Title: PFDN4, Prefoldin subunit 4 in Equus caballus [ENSECAP00000019611]

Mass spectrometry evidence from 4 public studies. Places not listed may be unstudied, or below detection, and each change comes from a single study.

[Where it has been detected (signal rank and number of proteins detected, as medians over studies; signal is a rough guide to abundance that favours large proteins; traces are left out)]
• superficial digital flexor tendon [no. 1500 of 4600 (1 study)]
• deep digital flexor tendon [no. 1700 of 3900 (1 study)]
• right atrium [no. 1900 of 3900 (2 studies, 1600 to 2200)]
• left ventricle [no. 1900 of 3600 (2 studies, 1500 to 2200)]
• common digital extensor tendon [no. 1900 of 3800 (1 study)]
• left atrium [no. 1800 of 3100 (3 studies, 980 to 2200)]
• right ventricle [no. 2200 of 4600 (1 study)]